**2-Ketohexanoic acid**

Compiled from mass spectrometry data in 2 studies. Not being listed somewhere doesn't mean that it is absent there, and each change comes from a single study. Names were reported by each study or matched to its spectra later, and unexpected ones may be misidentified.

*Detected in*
* left ventricle (Homo sapiens) [1 study]
* right atrium (Homo sapiens) [1 study]
* right ventricle (Homo sapiens) [1 study]
* heart (Mus musculus) [1 study]
* liver (Mus musculus) [1 study]

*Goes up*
* high-fat high-sucrose diet vs chow diet — liver of adult male C57BL/6J mice — 1.5-fold (n=3)